== Clostridioides difficile Phosphatidylglycerol lysyltransferase C-terminal domain-containing protein (CD630_24770) [Q182G5] ==

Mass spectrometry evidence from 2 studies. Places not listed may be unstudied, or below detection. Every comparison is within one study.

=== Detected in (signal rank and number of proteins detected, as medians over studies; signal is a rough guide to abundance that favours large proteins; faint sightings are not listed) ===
  cultured cells — no. 380 of 1600 (1 study)
  cultured cells (Clostridioides difficile with Agathobacter rectalis) — no. 1000 of 1700 (1 study)

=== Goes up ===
  co-culture with Agathobacter rectalis vs mono-culture, in Clostridioides difficile 630 grown anaerobically in mGAM medium: 2.2x (n=4)